C06E4.3 – DeHydrogenases, Short chain, Caenorhabditis elegans

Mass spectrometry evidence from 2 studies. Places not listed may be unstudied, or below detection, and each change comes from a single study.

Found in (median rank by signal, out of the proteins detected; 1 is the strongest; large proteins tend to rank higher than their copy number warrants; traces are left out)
* dauer larva | rank 1800 of 3100 (1 study)

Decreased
* L3 larvae (exiting dauer) vs dauer larvae [whole daf-2(e1370) mutant Caenorhabditis elegans larvae]: quantified only in dauer (n=3)
* tif-1A RNAi vs control RNAi at adult day 12 [whole adult Caenorhabditis elegans worms fed E. coli HT115]: 2.7-fold (n=5)